Proteins in fibrillin and collagen VI microfibril preparations from cultured human dermal fibroblasts

Primary dermal fibroblasts grown from photoprotected adult buttock skin were kept confluent for several weeks so they would lay down extracellular matrix. The matrix was then released with bacterial collagenase, and fibrillin and collagen VI microfibrils were purified together by size-exclusion chromatography. These are the unirradiated controls from a study of ultraviolet photodamage. The preparations were digested with elastase, a protease with broad specificity, so how readily a protein yields peptides depends on how accessible its structure is as well as on how much of it is present.

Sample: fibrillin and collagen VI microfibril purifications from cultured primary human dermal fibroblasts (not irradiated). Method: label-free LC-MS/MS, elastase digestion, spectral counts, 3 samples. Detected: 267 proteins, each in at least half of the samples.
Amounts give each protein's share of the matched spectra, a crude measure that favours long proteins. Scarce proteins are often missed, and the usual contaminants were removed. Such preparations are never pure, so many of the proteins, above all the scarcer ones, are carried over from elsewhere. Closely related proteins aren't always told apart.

gene_name,amount (ppm),known_location
ANXA5,74000,
ANXA2,60000,secreted and extracellular space
FBN1,39000,secreted and extracellular space
COL6A3,34000,secreted and extracellular space
ANXA6,31000,cytoplasm and melanosome
ANXA1,21000,nucleus and cytoplasm
MME,20000,cell membrane
COL6A2,18000,secreted and extracellular space
COL6A1,18000,secreted and extracellular space
ACTB,17000,cytoplasm and cytoskeleton
CALR,16000,endoplasmic reticulum and cytoplasm
GAPDH,16000,cytoplasm and cytosol
HSPA5,13000,
PDIA3,13000,endoplasmic reticulum and melanosome
ENO1,13000,cytoplasm and cell membrane
VCAN,11000,
LDHA,9800,cytoplasm
ANXA4,8900,zymogen granule membrane
CANX,8200,endoplasmic reticulum and mitochondrion
ANPEP,8100,cell membrane
LRP1,8000,cell membrane and membrane
H4C1,8000,nucleus and chromosome
ITGB1,7600,cell membrane and cell projection
FLNA,7600,cytoplasm and cell cortex
TGFBI,7400,secreted and extracellular space
TUBB,7200,cytoplasm and cytoskeleton
P4HB,7000,endoplasmic reticulum and melanosome
NT5E,7000,
H2BC3/H2BC4,7000,nucleus and chromosome
PKM,6900,cytoplasm and nucleus
GSN,6800,cytoplasm and cytoskeleton
MYOF,6700,cell membrane and nucleus
DPP4,6400,secreted and cell membrane
ITGAV,6400,cell membrane and cell junction
GANAB,6200,endoplasmic reticulum and Golgi
HSPA8,6100,cytoplasm and melanosome
ACTN1,5400,cytoplasm and cytoskeleton
HSP90B1,5200,endoplasmic reticulum and sarcoplasmic reticulum lumen
CKAP4,4900,endoplasmic reticulum and cell membrane
PPIB,4800,virion and endoplasmic reticulum
COL4A2,4800,secreted and extracellular space
HSP90AB1,4700,cytoplasm and melanosome
ITGA5,4700,cell membrane and cell junction
FAP,4700,cell surface and cell membrane
H3C1/H3C15,4600,nucleus and chromosome
CALU,4500,endoplasmic reticulum and Golgi
PGAM1,4400,
CAV1,4300,Golgi and cell membrane
YWHAZ,4300,cytoplasm and melanosome
SERPINH1,4200,endoplasmic reticulum
S100A10,4100,
LAMP1,4100,lysosome and endosome membrane
S100A6,4100,nucleus and cytoplasm
ATP1A1,3900,cell membrane and basolateral cell membrane
PPIA,3900,cytoplasm and secreted
RPN1,3800,endoplasmic reticulum and melanosome
TAGLN,3600,cytoplasm
LGALS1,3600,secreted and extracellular space
EEF1A1/EEF1A1P5,3600,cytoplasm and nucleus
THY1,3500,cell membrane
LDHB,3400,cytoplasm and mitochondrion
SCARB2,3300,lysosome
PDIA4,3300,endoplasmic reticulum and melanosome
FKBP9,3300,endoplasmic reticulum
FN1,3200,secreted and extracellular space
Q9BRL5,3100,
GDI2,3000,cytoplasm and membrane
ALDOA,3000,cytoplasm and myofibril
ITGB5,3000,cell membrane
UGP2,2900,cytoplasm
ITGA11,2900,membrane
BASP1,2800,cell membrane and cell projection
DDOST,2800,endoplasmic reticulum
COL1A1,2800,secreted and extracellular space
PRKCSH,2700,endoplasmic reticulum
MSN,2700,cell membrane and cytoplasm
GPI,2700,cytoplasm and secreted
GPNMB,2700,cell membrane and melanosome membrane
STOM,2700,cell membrane and cytoplasm
CD44,2600,cell membrane and cell projection
PDIA6,2600,endoplasmic reticulum and cell membrane
VAT1,2600,cytoplasm and mitochondrion
RPN2,2600,endoplasmic reticulum
CAP1,2500,cell membrane
GNB1,2500,
TKT,2500,
ACTN4,2500,nucleus and cytoplasm
H2AC7/H2AC12,2500,nucleus and chromosome
TUBA1A,2400,cytoplasm and cytoskeleton
P4HA1,2400,endoplasmic reticulum
TPI1,2400,cytoplasm
CTSA,2300,lysosome
SPARC,2300,secreted and extracellular space
HSPB1,2300,cytoplasm and nucleus
SLC3A2,2200,apical cell membrane and cell membrane
THBS1,2200,secreted and cell surface
ITGA1,2200,membrane
BSG,2100,melanosome and cell membrane
CD59,2100,cell membrane and secreted
VCL,2000,cell membrane and cell junction
EEF2,1900,cytoplasm and nucleus
GLB1,1900,lysosome and cytoplasm
CTSB,1900,lysosome and melanosome
CAPZB,1900,cytoplasm and cytoskeleton
SLC1A5,1900,cell membrane and melanosome
CTSD,1900,lysosome and melanosome
TPM4,1900,cytoplasm and cytoskeleton
COL12A1,1800,secreted and extracellular space
MFGE8,1800,membrane and secreted
B2M,1800,secreted and cell surface
ATP5F1A,1800,mitochondrion and cell membrane
HLA-A,1800,cell membrane and endoplasmic reticulum
ATP5F1B,1700,mitochondrion
PGK1,1700,cytoplasm and cytosol
MYH9,1700,cytoplasm and cytoskeleton
S100A11,1700,cytoplasm and nucleus
RAP1B,1700,
MARCKS,1600,cell membrane and cytoplasm
FKBP10,1600,endoplasmic reticulum
PSAT1,1600,
ANXA7,1600,
HYOU1,1600,endoplasmic reticulum
CFL1,1600,nucleus and cytoplasm
H2AC4/H2AC6/H2AC25,1600,nucleus and chromosome
PCYOX1,1500,lysosome
CNN2,1500,
MMP14,1500,cell membrane and melanosome
AHNAK,1400,nucleus
DPYSL2,1400,cytoplasm and cytosol
TAGLN2,1400,
NPC1,1300,late endosome membrane and lysosome
STT3A,1300,endoplasmic reticulum
MACROH2A1,1300,nucleus and chromosome
COL1A2,1300,secreted and extracellular space
ERP44,1300,endoplasmic reticulum
PRDX1,1200,cytoplasm and melanosome
TXNDC5,1200,endoplasmic reticulum
MFAP5,1200,secreted and extracellular space
NNMT,1200,cytoplasm
CHMP4B,1200,cytoplasm and cytosol
CNN1,1200,
RCN1,1100,endoplasmic reticulum
MIF,1100,secreted and cytoplasm
YWHAG,1100,cytoplasm and cytosol
PRCP,1100,lysosome
P3H1,1100,endoplasmic reticulum and secreted
LMAN1,1100,endoplasmic reticulum and Golgi
MRC2,1000,membrane
TMED10,1000,endoplasmic reticulum and Golgi
EHD2,1000,cell membrane and membrane
PRDX6,1000,cytoplasm and lysosome
VDAC1,1000,mitochondrion and cell membrane
HSP90AA1,1000,nucleus and cytoplasm
CALD1,1000,
RRAS,1000,cell membrane
CELA2A,990,secreted
RAB7A,990,cytoplasmic vesicle and phagosome membrane
UCHL1,980,cytoplasm and endoplasmic reticulum
ERLIN2,970,endoplasmic reticulum
ATP2B1,960,cell membrane and basolateral cell membrane
GNS,950,lysosome
ANXA11,930,cytoplasm and melanosome
NPM1,930,nucleus and nucleolus
GBE1,930,
ARF1/ARF3,930,Golgi and synapse
TPP1,920,lysosome and melanosome
P4HA2,910,endoplasmic reticulum
CD276,860,membrane
SNAP23,850,cell membrane and synapse
YWHAQ,830,cytoplasm
HEXB,830,lysosome and cytoplasmic vesicle
SET,820,
CRYAB,820,cytoplasm and nucleus
UGGT1,820,endoplasmic reticulum
PLBD2,820,lysosome
CORO1C,820,cell membrane and cell projection
PDGFRB,820,cell membrane and cytoplasmic vesicle
YWHAE,820,nucleus and cytoplasm
VDAC2,810,mitochondrion and membrane
SEPTIN2,810,cytoplasm and cytoskeleton
SSR1,800,endoplasmic reticulum
CNN3,780,
ADH5,760,cytoplasm
CD81,740,cell membrane and basolateral cell membrane
ATP6V0C,730,cytoplasmic vesicle and clathrin-coated vesicle membrane
C1QBP,720,mitochondrion and nucleus
ARHGDIA,710,cytoplasm
RAB1A,700,Golgi and endoplasmic reticulum
REXO2,700,mitochondrion and cytoplasm
TMSB10,700,cytoplasm and cytoskeleton
PSMA1,690,cytoplasm and nucleus
TMED9,690,endoplasmic reticulum and Golgi
PRDX5,680,mitochondrion and cytoplasm
GARS1,680,cytoplasm and cell projection
RFTN1,680,cell membrane and cytoplasm
GDI1,670,cytoplasm and Golgi
GGT5,660,membrane
CDH13,660,cell membrane and cytoplasm
GNAI1/GNAI2/GNAI3,630,nucleus and cytoplasm
ASAH1,610,
PGD,600,cytoplasm
CD47,600,cell membrane
GNB2,600,cytoplasm and perinuclear region
ACTR3,600,cytoplasm and cytoskeleton
HSD17B4,600,peroxisome
TMSB4X,600,cytoplasm and cytoskeleton
CAPN2,600,cytoplasm and cell membrane
RBM17,590,nucleus
NPEPPS,590,cytoplasm and cytosol
MLEC,590,endoplasmic reticulum
PTGIS,590,endoplasmic reticulum
CLIC1,580,nucleus and cytoplasm
PLXNB2,580,cell membrane
VCP,580,cytoplasm and cytosol
TPBG,570,cell membrane
YWHAB,570,cytoplasm and melanosome
EIF4A2,570,
MYO1C,570,cytoplasm and nucleus
NOMO1/NOMO2/NOMO3,570,endoplasmic reticulum
EEF1D,570,nucleus
HSPD1,570,mitochondrion
V9HW84,570,
PLSCR3,570,mitochondrion and nucleus
TFRC,570,cell membrane and melanosome
RCN3,560,endoplasmic reticulum
EIF4A1,560,cytoplasm and perinuclear region
EPHX1,500,microsome membrane and endoplasmic reticulum
SLC35F6,500,mitochondrion and lysosome
IFITM3,500,cell membrane and late endosome membrane
CAPNS1,500,cytoplasm and cell membrane
PHB2,490,mitochondrion and cytoplasm
QPRT,490,
PLS3,480,cytoplasm
TMED7,480,endoplasmic reticulum and Golgi
TMED2,480,cytoplasmic vesicle membrane and cytoplasmic vesicle
GNA13,470,cell membrane and melanosome
TLN1,470,cell projection and ruffle membrane
TMX3,470,endoplasmic reticulum
FLOT1,470,cell membrane and endosome
CD151,470,cell membrane
B4DNU9,470,
DNAJB11,470,endoplasmic reticulum
WARS1,470,cytoplasm
TOR1AIP1,450,nucleus
NUCB1,440,Golgi and cytoplasm
CDC42,440,cell membrane and cytoplasm
NDUFAB1,440,mitochondrion
PARVA,440,cell junction and focal adhesion
CACNA2D1,440,membrane and cell membrane
SLC7A5,440,apical cell membrane and cell membrane
PFKP,440,cytoplasm
PFN1,440,cytoplasm and cytoskeleton
LMAN2,370,endoplasmic reticulum and Golgi
PHB,370,
PSAP,370,
IQGAP1,370,cell membrane and nucleus
NOVA2,370,nucleus
SYPL1,370,cytoplasmic vesicle membrane and melanosome
CYBRD1,370,cell membrane and apical cell membrane
ATP2A2,350,endoplasmic reticulum and sarcoplasmic reticulum membrane
RHOC,350,cell membrane and cleavage furrow
PLOD1,350,rough endoplasmic reticulum membrane
TPT1,350,cytoplasm
COX2,350,
SPTBN1,350,cytoplasm and cytoskeleton
RYR3,350,sarcoplasmic reticulum membrane
WDR1,350,cytoplasm and cytoskeleton

Fibrillin-1 and all three collagen VI chains (alpha-1, alpha-2 and alpha-3) rank near the top, consistent with the intended microfibril assemblies, alongside annexins A5, A2, A6 and A1. Cell-surface proteins such as integrins alpha-V, beta-1 and alpha-5, neprilysin, aminopeptidase N and dipeptidyl peptidase 4 also appear, as do endoplasmic reticulum chaperones, glycolytic enzymes and histones, so cell-derived material co-purifies with the matrix. Values are each protein's share of all spectra in the sample, not absolute amounts, and because elastase cuts according to structural accessibility, the ranking is only a rough guide to relative amounts.